Danio rerio hm13, Histocompatibility (minor) 13

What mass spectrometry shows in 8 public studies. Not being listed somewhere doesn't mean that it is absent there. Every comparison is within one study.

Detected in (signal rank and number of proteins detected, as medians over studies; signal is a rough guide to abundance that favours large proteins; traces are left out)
- PAC2 cells  #600 of 6400 (1 study)
- larva  #370 of 1300 (1 study)
- embryo  #830 of 5700 (2 studies, 320 to 1300)
- sperm  #1200 of 4700 (1 study)
- liver  #1500 of 5200 (1 study)
- endothelial cells  #1300 of 2000 (1 study)
- larval trunk  #3900 of 5700 (1 study)